== Mus musculus Dynein regulatory complex subunit 7 (Drc7) ==

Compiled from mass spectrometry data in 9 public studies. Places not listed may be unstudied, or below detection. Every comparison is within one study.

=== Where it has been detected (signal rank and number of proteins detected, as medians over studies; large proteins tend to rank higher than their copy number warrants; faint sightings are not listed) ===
- sperm: #1600 of 4600 (2 studies)
- cortical GFP-negative cells: #2100 of 3200 (1 study)
- testis: #2700 of 5100 (2 studies, 1100 to 4300)
- round spermatids: #3300 of 6100 (2 studies, 3000 to 3500)
- brain endothelial cells: #4100 of 7200 (1 study)

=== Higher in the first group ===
- zygotene vs leptotene spermatocytes [sorted male germ cells from mouse testis]: quantified only in Zygotene (n=3)

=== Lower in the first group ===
- Mov10l1 conditional knockout vs littermate control [testes of adult mice]: 3.3-fold (n=5)

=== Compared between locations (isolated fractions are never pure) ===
- GFP-positive interneurons vs GFP-negative cells, both from sham mice [Mus musculus]: 2-fold higher (n=6)